Title: Family of serine hydrolases 2 (FSH2) in Saccharomyces cerevisiae

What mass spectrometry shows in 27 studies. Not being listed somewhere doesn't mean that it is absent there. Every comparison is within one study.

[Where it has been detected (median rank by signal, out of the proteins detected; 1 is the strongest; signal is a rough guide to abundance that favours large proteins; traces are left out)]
- colonies	no. 1400 of 2500 (1 study)
- cultured cells	no. 2000 of 3800 (24 studies, middle half 1700 to 2200)

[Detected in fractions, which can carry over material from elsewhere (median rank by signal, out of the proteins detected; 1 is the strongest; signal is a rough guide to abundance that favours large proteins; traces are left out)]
- cultured cells, nucleus	no. 730 of 3300 (1 study)

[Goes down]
- soluble fraction of Saccharomyces cerevisiae cultures; 46 °C for 30 min vs 25 °C: 4.2x (n=3)